Rattus norvegicus Adnp2 ADNP homeobox 2 [A0ABK0LH70]

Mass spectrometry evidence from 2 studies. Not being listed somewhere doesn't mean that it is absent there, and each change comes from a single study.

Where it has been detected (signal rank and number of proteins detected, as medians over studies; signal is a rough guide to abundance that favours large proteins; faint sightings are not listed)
heart primordium — no. 4400 of 7200 (1 study)
INS-1E cells — no. 5400 of 10000 (1 study)

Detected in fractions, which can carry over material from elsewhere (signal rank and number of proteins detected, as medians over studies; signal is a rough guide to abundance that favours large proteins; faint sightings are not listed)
INS-1E cells, nucleus — no. 1300 of 9300 (1 study)

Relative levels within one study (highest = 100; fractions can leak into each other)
fractions of INS-1E cells: nucleus 100, whole 7, membranes 3, cytoplasm 1

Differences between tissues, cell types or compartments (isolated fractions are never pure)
Rattus norvegicus INS-1E cells; cytoplasm vs total lysate: 7.9x lower (n=3)
Rattus norvegicus INS-1E cells; membrane fraction vs total lysate: 3x lower (n=3)
Rattus norvegicus INS-1E cells; nucleus vs total lysate: 13x higher (n=3)